## Proteins near CoREST1 (RCOR1) in human HEK293T cells by BioID

CoREST1 (RCOR1) is the scaffold of the CoREST corepressor complex, bridging the demethylase LSD1 and the deacetylases HDAC1/2. HEK293T cells transiently expressing BirA*-CoREST1, a fusion with a promiscuous biotin ligase, were labelled with biotin, and nearby proteins were captured on streptavidin. Cells expressing a nuclear-localised BirA* alone were the background control.

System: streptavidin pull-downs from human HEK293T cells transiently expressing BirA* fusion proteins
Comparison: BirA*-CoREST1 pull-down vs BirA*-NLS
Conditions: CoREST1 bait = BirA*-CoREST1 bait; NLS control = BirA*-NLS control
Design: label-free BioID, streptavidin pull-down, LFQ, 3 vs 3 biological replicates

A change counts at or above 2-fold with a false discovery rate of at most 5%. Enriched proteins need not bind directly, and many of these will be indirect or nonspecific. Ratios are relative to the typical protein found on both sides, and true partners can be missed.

Of 2485 proteins compared, 278 were enriched.

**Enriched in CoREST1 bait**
RCOR1 – REST corepressor 1: 3400-fold, q=6e-08
ZNF217 – Zinc finger protein 217: 220-fold, q=6e-08
CASP8AP2 – CASP8-associated protein 2: 91-fold, q=3e-07
ZNF516 – Zinc finger protein 516: 58-fold, q=6e-07
KDM1A – Lysine-specific histone demethylase 1A: 48-fold, q=1e-05
SFMBT1 – Scm-like with four MBT domains protein 1: 42-fold, q=1e-05
GSE1 – Genetic suppressor element 1: 30-fold, q=4e-06
PHF21A – PHD finger protein 21A: 22-fold, q=1e-05
RREB1 – Ras-responsive element-binding protein 1: 21-fold, q=5e-06
ZMYM2 – Zinc finger MYM-type protein 2: 20-fold, q=1e-06
RCOR3 – REST corepressor 3: 20-fold, q=0.0007
HIVEP1: 20-fold, q=3e-05
ERC1 – ELKS/Rab6-interacting/CAST family member 1: 18-fold, q=4e-05
ZNF592 – Zinc finger protein 592: 16-fold, q=1e-05
HDAC2 – Histone deacetylase 2: 16-fold, q=6e-07
USP34 – Ubiquitin carboxyl-terminal hydrolase 34: 15-fold, q=7e-06
ZMYM3 – Zinc finger MYM-type protein 3: 13-fold, q=3e-06
UBR5 – E3 ubiquitin-protein ligase UBR5: 13-fold, q=8e-06
SIN3B – Paired amphipathic helix protein Sin3b: 12-fold, q=0.0003
HDAC1 – Histone deacetylase 1: 11-fold, q=9e-07
NOL4 – Nucleolar protein 4: 10-fold, q=0.0005
TTC28 – Tetratricopeptide repeat protein 28: 9.8-fold, q=9e-05
TPR – Nucleoprotein TPR: 8.8-fold, q=9e-07
MCCC2 – Methylcrotonoyl-CoA carboxylase beta chain, mitochondrial: 7.6-fold, q=1e-05
ARID5B – AT-rich interactive domain-containing protein 5B: 7.6-fold, q=0.0002
PHF12 – PHD finger protein 12: 7.3-fold, q=9e-05
CIP2A – Protein CIP2A: 7.2-fold, q=0.0006
MRTFB – Myocardin-related transcription factor B: 7.1-fold, q=1e-05
RAI14 – Ankycorbin: 6.9-fold, q=0.0004
PCM1 – Pericentriolar material 1 protein: 6.4-fold, q=0.0004
CSTPP1 – Centriolar satellite-associated tubulin polyglutamylase complex regulator 1: 6.3-fold, q=0.0002
TXNL1 – Thioredoxin-like protein 1: 6.3-fold, q=5e-06
ZNF608 – Zinc finger protein 608: 6.1-fold, q=7e-05
HDAC5 – Histone deacetylase 5: 5.9-fold, q=5e-05
ATG2B – Autophagy-related protein 2 homolog B: 5.9-fold, q=0.0001
USP24 – Ubiquitin carboxyl-terminal hydrolase 24: 5.4-fold, q=0.0006
TANGO6 – Transport and Golgi organization protein 6 homolog: 5.3-fold, q=8e-05
CRK – Adapter molecule crk: 5.2-fold, q=2e-05
TSHZ3 – Teashirt homolog 3: 5.1-fold, q=6e-05
ZFHX4 – Zinc finger homeobox protein 4: 5.1-fold, q=9e-05
ZBTB33 – Transcriptional regulator Kaiso: 5-fold, q=2e-05
HSPB1 – Heat shock protein beta-1: 5-fold, q=0.0002
TAF1/TAF1L – Transcription initiation factor TFIID subunit 1: 5-fold, q=4e-05
ZNF687 – Zinc finger protein 687: 5-fold, q=3e-05
DVL1/DVL1P1 – Segment polarity protein dishevelled homolog DVL-1: 4.9-fold, q=0.0005
KIF20B – Kinesin-like protein KIF20B: 4.7-fold, q=0.0004
NPAT – Protein NPAT: 4.7-fold, q=9e-05
ZDBF2 – DBF4-type zinc finger-containing protein 2: 4.7-fold, q=9e-05
MICAL3 – [F-actin]-monooxygenase MICAL3: 4.7-fold, q=0.0001
KMT2B – Histone-lysine N-methyltransferase 2B: 4.6-fold, q=0.0002
GIGYF2 – GRB10-interacting GYF protein 2: 4.5-fold, q=0.0002
TRPS1 – Zinc finger transcription factor Trps1: 4.3-fold, q=0.0002
TADA2A – Transcriptional adapter 2-alpha: 4.2-fold, q=0.0006
KEAP1 – Kelch-like ECH-associated protein 1: 4.1-fold, q=0.001
ZMYND8 – Zinc finger MYND-type containing 8: 4-fold, q=0.0002
YEATS2 – YEATS domain-containing protein 2: 4-fold, q=9e-05
KDM2B – Lysine-specific demethylase 2B: 3.9-fold, q=0.0005
BRCA2 – Breast cancer type 2 susceptibility protein: 3.8-fold, q=0.0001
CHD3 – Chromodomain-helicase-DNA-binding protein 3: 3.8-fold, q=0.0004
ZNF318 – Zinc finger protein 318: 3.7-fold, q=5e-05
TP53BP2 – Apoptosis-stimulating of p53 protein 2: 3.7-fold, q=0.007
BRD4 – Bromodomain-containing protein 4: 3.7-fold, q=6e-05
RLF – Zinc finger protein Rlf: 3.7-fold, q=0.0007
ADNP – Activity-dependent neuroprotector homeobox protein: 3.6-fold, q=0.0005
SAMD1 – Sterile alpha motif domain-containing protein 1: 3.6-fold, q=0.003
ICE1 – Little elongation complex subunit 1: 3.6-fold, q=0.02
TNKS1BP1 – 182 kDa tankyrase-1-binding protein: 3.5-fold, q=0.0004
SPDL1 – Protein Spindly: 3.5-fold, q=7e-05
OGT – UDP-N-acetylglucosamine--peptide N-acetylglucosaminyltransferase 110 kDa subunit: 3.5-fold, q=0.0005
PSMD1 – 26S proteasome non-ATPase regulatory subunit 1: 3.5-fold, q=0.0006
KAT14 – Cysteine-rich protein 2-binding protein: 3.5-fold, q=0.0003
NCOR2 – Nuclear receptor corepressor 2: 3.4-fold, q=0.002
FLNA – Filamin-A: 3.4-fold, q=9e-05
ZFC3H1 – Zinc finger C3H1 domain-containing protein: 3.4-fold, q=0.002
BIRC6 – Dual E2 ubiquitin-conjugating enzyme/E3 ubiquitin-protein ligase BIRC6: 3.4-fold, q=0.002
AMOT – Angiomotin: 3.3-fold, q=0.0005
MECOM – Histone-lysine N-methyltransferase MECOM: 3.3-fold, q=0.0005
NEK9 – Serine/threonine-protein kinase Nek9: 3.3-fold, q=0.0003
LENG8 – Leukocyte receptor cluster member 8: 3.3-fold, q=0.0006
ZNF536 – Zinc finger protein 536: 3.3-fold, q=0.01
DVL2 – Segment polarity protein dishevelled homolog DVL-2: 3.3-fold, q=0.0009
AKAP1 – A-kinase anchor protein 1, mitochondrial: 3.3-fold, q=0.0006
BCORL1 – BCL6 corepressor like 1: 3.3-fold, q=0.003
BEND3 – BEN domain-containing protein 3: 3.3-fold, q=0.0004
KNL1 – Outer kinetochore KNL1 complex subunit KNL1: 3.3-fold, q=9e-05
CRKL – Crk-like protein: 3.2-fold, q=9e-05
SQSTM1 – Sequestosome-1: 3.2-fold, q=0.006
ANKRD11 – Ankyrin repeat domain-containing protein 11: 3.2-fold, q=0.006
BAG3 – BAG family molecular chaperone regulator 3: 3.2-fold, q=0.002
ZZZ3 – ZZ-type zinc finger-containing protein 3: 3.2-fold, q=0.0004
HAUS6 – HAUS augmin-like complex subunit 6: 3.2-fold, q=0.0007
ZCCHC8 – Zinc finger CCHC domain-containing protein 8: 3.2-fold, q=0.0002
MTA2 – Metastasis-associated protein MTA2: 3.1-fold, q=0.0002
TAF5L – TAF5-like RNA polymerase II p300/CBP-associated factor-associated factor 65 kDa subunit 5L: 3.1-fold, q=0.0009
UTRN – Utrophin: 3.1-fold, q=0.003
CHD7 – Chromodomain-helicase-DNA-binding protein 7: 3.1-fold, q=0.0008
LRBA – Lipopolysaccharide-responsive and beige-like anchor protein: 3.1-fold, q=0.0009
ZFHX3 – Zinc finger homeobox protein 3: 3-fold, q=0.04
KMT2C – Histone-lysine N-methyltransferase 2C: 3-fold, q=0.01
OBI1 – ORC ubiquitin ligase 1: 3-fold, q=0.0004
RUFY1 – RUN and FYVE domain-containing protein 1: 3-fold, q=0.001
HIRA – Protein HIRA: 3-fold, q=0.009
RAD50 – DNA repair protein RAD50: 3-fold, q=0.0005
DROSHA – Ribonuclease 3: 3-fold, q=0.01
FBRS – Probable fibrosin-1: 3-fold, q=0.002
DOCK7 – Dedicator of cytokinesis protein 7: 3-fold, q=0.0007
SEC16A – Protein transport protein Sec16A: 3-fold, q=0.001
TASOR2 – Protein TASOR 2: 3-fold, q=0.004
TASOR – Protein TASOR: 2.9-fold, q=0.0001
GEMIN5 – Gem-associated protein 5: 2.9-fold, q=0.002
E2F6 – Transcription factor E2F6: 2.9-fold, q=0.004
KLC1 – Kinesin light chain 1: 2.9-fold, q=0.002
POLH – DNA polymerase eta: 2.9-fold, q=0.003
JMJD1C – Probable JmjC domain-containing histone demethylation protein 2C: 2.9-fold, q=0.0002
GATAD2B – Transcriptional repressor p66-beta: 2.9-fold, q=0.0003
MED12 – Mediator of RNA polymerase II transcription subunit 12: 2.9-fold, q=0.002
ZBTB21 – Zinc finger and BTB domain-containing protein 21: 2.9-fold, q=0.0001
RANBP2 – E3 SUMO-protein ligase RanBP2: 2.9-fold, q=0.0002
AKAP8L – A-kinase anchor protein 8-like: 2.9-fold, q=0.001
KMT2D – Histone-lysine N-methyltransferase 2D: 2.8-fold, q=0.004
CLP1 – Polyribonucleotide 5'-hydroxyl-kinase Clp1: 2.8-fold, q=0.001
CENPF – Centromere protein F: 2.8-fold, q=0.01
COPG2 – Coatomer subunit gamma-2: 2.8-fold, q=0.0007
SLX4 – Structure-specific endonuclease subunit SLX4: 2.8-fold, q=0.009
HSPA1B/HSPA1A – Heat shock 70 kDa protein 1B: 2.8-fold, q=0.0002
BUB1 – Mitotic checkpoint serine/threonine-protein kinase BUB1: 2.8-fold, q=0.004
WWOX – WW domain-containing oxidoreductase: 2.8-fold, q=0.001
XRN1 – 5'-3' exoribonuclease 1: 2.8-fold, q=0.001
GMEB1 – Glucocorticoid modulatory element-binding protein 1: 2.7-fold, q=0.05
CHD4 – Chromodomain-helicase-DNA-binding protein 4: 2.7-fold, q=0.0004
IRS4 – Insulin receptor substrate 4: 2.7-fold, q=0.0002
MTCH2 – Mitochondrial carrier homolog 2: 2.7-fold, q=0.003
RNF40 – E3 ubiquitin-protein ligase BRE1B: 2.7-fold, q=0.0007
BARD1 – BRCA1-associated RING domain protein 1: 2.7-fold, q=0.002
DCP1A – mRNA-decapping enzyme 1A: 2.7-fold, q=0.004
DSP – Desmoplakin: 2.7-fold, q=0.002
ASCC3 – Activating signal cointegrator 1 complex subunit 3: 2.7-fold, q=0.001
TAF6L – TAF6-like RNA polymerase II p300/CBP-associated factor-associated factor 65 kDa subunit 6L: 2.7-fold, q=0.002
PRPF6 – Pre-mRNA-processing factor 6: 2.6-fold, q=0.0009
RAB3GAP2 – Rab3 GTPase-activating protein non-catalytic subunit: 2.6-fold, q=0.01
RESF1 – Retroelement silencing factor 1: 2.6-fold, q=0.005
L3MBTL3 – Lethal(3)malignant brain tumor-like protein 3: 2.6-fold, q=0.002
PTPN13 – Tyrosine-protein phosphatase non-receptor type 13: 2.6-fold, q=0.003
ARHGAP21 – Rho GTPase-activating protein 21: 2.6-fold, q=0.007
POGK – Pogo transposable element with KRAB domain: 2.6-fold, q=0.01
MED17 – Mediator of RNA polymerase II transcription subunit 17: 2.6-fold, q=0.003
PYCR3 – Pyrroline-5-carboxylate reductase 3: 2.6-fold, q=0.002
ASXL2 – Putative Polycomb group protein ASXL2: 2.6-fold, q=0.006
C15orf39 – Uncharacterized protein C15orf39: 2.6-fold, q=0.01
FHOD1 – FH1/FH2 domain-containing protein 1: 2.5-fold, q=0.004
NDUFA10 – NADH dehydrogenase [ubiquinone] 1 alpha subcomplex subunit 10, mitochondrial: 2.5-fold, q=0.02
WRNIP1 – ATPase WRNIP1: 2.5-fold, q=0.001
IRAK1 – Interleukin-1 receptor-associated kinase 1: 2.5-fold, q=0.002
EP400 – E1A-binding protein p400: 2.5-fold, q=0.002
CCT8 – T-complex protein 1 subunit theta: 2.5-fold, q=0.0003
PALB2 – Partner and localizer of BRCA2: 2.5-fold, q=0.007
CKAP5 – Cytoskeleton-associated protein 5: 2.5-fold, q=0.001
ZFYVE16 – Zinc finger FYVE domain-containing protein 16: 2.5-fold, q=0.002
CUX1 – Homeobox protein cut-like 1: 2.5-fold, q=0.0006
GCN1 – Stalled ribosome sensor GCN1: 2.5-fold, q=0.003
SATB2 – DNA-binding protein SATB2: 2.5-fold, q=0.005
DGCR8 – Microprocessor complex subunit DGCR8: 2.5-fold, q=0.002
CCDC85C – Coiled-coil domain-containing protein 85C: 2.5-fold, q=0.002
ZMYM4 – Zinc finger MYM-type protein 4: 2.5-fold, q=0.002
ZEB2 – Zinc finger E-box-binding homeobox 2: 2.5-fold, q=0.006
RPL38 – Large ribosomal subunit protein eL38: 2.5-fold, q=0.01
MYH9 – Myosin-9: 2.5-fold, q=0.004
CD2AP – CD2-associated protein: 2.5-fold, q=0.002
CIC – Protein capicua homolog: 2.4-fold, q=0.005
DYNLL1 – Dynein light chain 1, cytoplasmic: 2.4-fold, q=0.002
BRMS1L – Breast cancer metastasis-suppressor 1-like protein: 2.4-fold, q=0.03
MRTFA – Myocardin-related transcription factor A: 2.4-fold, q=0.02
FASN – Fatty acid synthase: 2.4-fold, q=0.001
PPP6R1 – Serine/threonine-protein phosphatase 6 regulatory subunit 1: 2.4-fold, q=0.007
PRR12 – Proline-rich protein 12: 2.4-fold, q=0.01
MBTD1 – MBT domain-containing protein 1: 2.4-fold, q=0.04
SALL1 – Sal-like protein 1: 2.4-fold, q=0.001
CAMSAP1 – Calmodulin-regulated spectrin-associated protein 1: 2.4-fold, q=0.003
L3MBTL2 – Lethal(3)malignant brain tumor-like protein 2: 2.4-fold, q=0.02
MORC4 – MORC family CW-type zinc finger protein 4: 2.4-fold, q=0.006
VCPIP1 – Deubiquitinating protein VCPIP1: 2.4-fold, q=0.0005
SRCAP – Helicase SRCAP: 2.4-fold, q=0.01
CHD8 – Chromodomain-helicase-DNA-binding protein 8: 2.4-fold, q=0.0008
ANKHD1 – Ankyrin repeat and KH domain-containing protein 1: 2.4-fold, q=0.003
DIDO1 – Death-inducer obliterator 1: 2.4-fold, q=0.003
AKAP8 – A-kinase anchor protein 8: 2.4-fold, q=0.005
RABGAP1 – Rab GTPase-activating protein 1: 2.4-fold, q=0.007
TBC1D15 – TBC1 domain family member 15: 2.4-fold, q=0.007
B4DLN1 – Mitochondrial dicarboxylate carrier: 2.4-fold, q=0.004
PPFIA1 – Liprin-alpha-1: 2.4-fold, q=0.01
HNRNPH2 – Heterogeneous nuclear ribonucleoprotein H2: 2.3-fold, q=0.003
LUZP1 – Leucine zipper protein 1: 2.3-fold, q=0.02
ANAPC1 – Anaphase-promoting complex subunit 1: 2.3-fold, q=0.005
TNRC6B – Trinucleotide repeat-containing gene 6B protein: 2.3-fold, q=0.005
RBM20 – RNA-binding protein 20: 2.3-fold, q=0.004
TMF1 – TATA element modulatory factor: 2.3-fold, q=0.04
GOLGA5 – Golgin subfamily A member 5: 2.3-fold, q=0.03
FAM91A1 – Protein FAM91A1: 2.3-fold, q=0.02
PHC3 – Polyhomeotic-like protein 3: 2.3-fold, q=0.008
CDK13 – Cyclin-dependent kinase 13: 2.3-fold, q=0.002
HUWE1 – E3 ubiquitin-protein ligase HUWE1: 2.3-fold, q=0.002
RUVBL1 – RuvB-like 1: 2.3-fold, q=0.001
SETD1A – Histone-lysine N-methyltransferase SETD1A: 2.3-fold, q=0.02
BPTF – Nucleosome-remodeling factor subunit BPTF: 2.3-fold, q=0.002
RPS11 – Small ribosomal subunit protein uS17: 2.3-fold, q=0.0007
CRAMP1 – Protein cramped-like: 2.3-fold, q=0.02
MED23 – Mediator of RNA polymerase II transcription subunit 23: 2.3-fold, q=0.03
RAB3GAP1 – Rab3 GTPase-activating protein catalytic subunit: 2.3-fold, q=0.005
NCOR1 – Nuclear receptor corepressor 1: 2.3-fold, q=0.002
AHNAK – Neuroblast differentiation-associated protein AHNAK: 2.3-fold, q=0.004
SYAP1 – Synapse-associated protein 1: 2.3-fold, q=0.02
BTAF1 – TATA-binding protein-associated factor 172: 2.3-fold, q=0.003
NUP107 – Nuclear pore complex protein Nup107: 2.3-fold, q=0.008
TOX4 – TOX high mobility group box family member 4: 2.3-fold, q=0.007
DVL3 – Segment polarity protein dishevelled homolog DVL-3: 2.3-fold, q=0.01
UBR4 – E3 ubiquitin-protein ligase UBR4: 2.2-fold, q=0.003
UNC45A – Protein unc-45 homolog A: 2.2-fold, q=0.003
SMC5 – Structural maintenance of chromosomes protein 5: 2.2-fold, q=0.006
RAPH1 – Ras-associated and pleckstrin homology domains-containing protein 1: 2.2-fold, q=0.04
TRAFD1 – TRAF-type zinc finger domain-containing protein 1: 2.2-fold, q=0.02
GEMIN4 – Gem-associated protein 4: 2.2-fold, q=0.005
SFSWAP – Splicing factor, suppressor of white-apricot homolog: 2.2-fold, q=0.003
ZBTB9 – Zinc finger and BTB domain-containing protein 9: 2.2-fold, q=0.008
ARNT – Aryl hydrocarbon receptor nuclear translocator: 2.2-fold, q=0.006
ZKSCAN4 – Zinc finger protein with KRAB and SCAN domains 4: 2.2-fold, q=0.01
BAP1 – Ubiquitin carboxyl-terminal hydrolase BAP1: 2.2-fold, q=0.03
CHD6 – Chromodomain-helicase-DNA-binding protein 6: 2.2-fold, q=0.03
ERBIN – Erbin: 2.2-fold, q=0.02
DIAPH1 – Protein diaphanous homolog 1: 2.2-fold, q=0.01
SAP130 – Histone deacetylase complex subunit SAP130: 2.2-fold, q=0.02
ZBTB10 – Zinc finger and BTB domain-containing protein 10: 2.2-fold, q=0.002
CSTF2T – Cleavage stimulation factor subunit 2 tau variant: 2.2-fold, q=0.004
RBM42 – RNA-binding protein 42: 2.2-fold, q=0.03
KDM3B – Lysine-specific demethylase 3B: 2.2-fold, q=0.002
MBIP – MAP3K12-binding inhibitory protein 1: 2.1-fold, q=0.009
BCOR – BCL-6 corepressor: 2.1-fold, q=0.002
DDX20 – Probable ATP-dependent RNA helicase DDX20: 2.1-fold, q=0.005
KDM6A – Lysine-specific demethylase 6A: 2.1-fold, q=0.02
MGA – MAX gene-associated protein: 2.1-fold, q=0.003
TP53BP1 – TP53-binding protein 1: 2.1-fold, q=0.002
NXF1 – Nuclear RNA export factor 1: 2.1-fold, q=0.01
ANKRD17 – Ankyrin repeat domain-containing protein 17: 2.1-fold, q=0.004
PNN – Pinin: 2.1-fold, q=0.004
ESYT2 – Extended synaptotagmin-2: 2.1-fold, q=0.007
MYBL2 – Myb-related protein B: 2.1-fold, q=0.01
GTF3C2 – General transcription factor 3C polypeptide 2: 2.1-fold, q=0.02
SIN3A – Paired amphipathic helix protein Sin3a: 2.1-fold, q=0.001
SLC16A1 – Monocarboxylate transporter 1: 2.1-fold, q=0.002
EPB41L3 – Band 4.1-like protein 3: 2.1-fold, q=0.004
GAPVD1 – GTPase-activating protein and VPS9 domain-containing protein 1: 2.1-fold, q=0.01
SUPT20H – Transcription factor SPT20 homolog: 2.1-fold, q=0.03
SHTN1 – Shootin-1: 2.1-fold, q=0.005
BOD1L1 – Biorientation of chromosomes in cell division protein 1-like 1: 2.1-fold, q=0.003
CACTIN – Splicing factor Cactin: 2.1-fold, q=0.004
TACC3 – Transforming acidic coiled-coil-containing protein 3: 2.1-fold, q=0.02
ZMYM1 – Zinc finger MYM-type protein 1: 2.1-fold, q=0.004
PRPF3 – U4/U6 small nuclear ribonucleoprotein Prp3: 2.1-fold, q=0.0008
TET2 – Methylcytosine dioxygenase TET2: 2.1-fold, q=0.02
GALK1 – Galactokinase: 2.1-fold, q=0.04
STRN4 – Striatin-4: 2.1-fold, q=0.02
SETX – Probable helicase senataxin: 2-fold, q=0.003
INTS12 – Integrator complex subunit 12: 2-fold, q=0.001
ANKS1A – Ankyrin repeat and SAM domain-containing protein 1A: 2-fold, q=0.01
NUP214 – Nuclear pore complex protein Nup214: 2-fold, q=0.003
ZNF106 – Zinc finger protein 106: 2-fold, q=0.04
SALL2 – Sal-like protein 2: 2-fold, q=0.01
VPS35 – Vacuolar protein sorting-associated protein 35: 2-fold, q=0.04
GON4L – GON-4-like protein: 2-fold, q=0.01

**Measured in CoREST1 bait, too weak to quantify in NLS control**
HSPA6 – Heat shock 70 kDa protein 6: 3/3 replicates
CEP131 – Centrosomal protein of 131 kDa: 3/3 replicates
LRRC49 – Leucine-rich repeat-containing protein 49: 3/3 replicates
RBM11 – Splicing regulator RBM11: 3/3 replicates
DST – Dystonin: 3/3 replicates
ZBTB1 – Zinc finger and BTB domain-containing protein 1: 3/3 replicates
SOX8 – Transcription factor SOX-8: 3/3 replicates
ARRB2 – Beta-arrestin-2: 3/3 replicates
TPGS1 – Tubulin polyglutamylase complex subunit 1: 3/3 replicates
CAMSAP3 – Calmodulin-regulated spectrin-associated protein 3: 3/3 replicates

Beyond the bait, the enriched proteins include the core partners KDM1A, HDAC1 and HDAC2, the paralog RCOR3, and extended CoREST members such as ZNF217, ZNF516, GSE1, PHF21A, RREB1, ZMYM2, ZMYM3 and SFMBT1. BioID reflects proximity within about 10 nm rather than direct binding.